Canis lupus NEK9, NIMA related kinase 9

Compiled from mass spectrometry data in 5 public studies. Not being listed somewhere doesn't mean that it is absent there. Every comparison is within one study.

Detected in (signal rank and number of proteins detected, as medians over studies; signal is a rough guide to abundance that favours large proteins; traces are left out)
- endothelial colony-forming cells — rank 1800 of 7200 (1 study)
- MDCK cells (Canis lupus familiaris with Influenza A virus) — rank 780 of 1300 (1 study)
- SI-6 cells (Canis lupus familiaris with Influenza A virus) — rank 820 of 1300 (1 study)
- mammary tumor — rank 1200 of 2000 (1 study)

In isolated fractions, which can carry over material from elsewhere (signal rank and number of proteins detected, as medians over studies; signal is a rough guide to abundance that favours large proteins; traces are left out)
- ileum, mucus — rank 320 of 3100 (1 study)
- proximal colon, mucus — rank 340 of 3200 (1 study)
- cecum, mucus — rank 330 of 2700 (1 study)
- jejunum, mucus — rank 400 of 3500 (1 study)
- distal colon, mucus — rank 440 of 3600 (1 study)
- duodenum, mucus — rank 660 of 3300 (1 study)

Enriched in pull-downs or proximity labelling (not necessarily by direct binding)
- OSBP-TurboID vs wild-type cells without TurboID, in streptavidin pull-downs from canine MDCK cells stably expressing OSBP-TurboID-HA vs streptavidin pull-downs from wild-type canine MDCK cells without TurboID: quantified only in DMSO (n=3)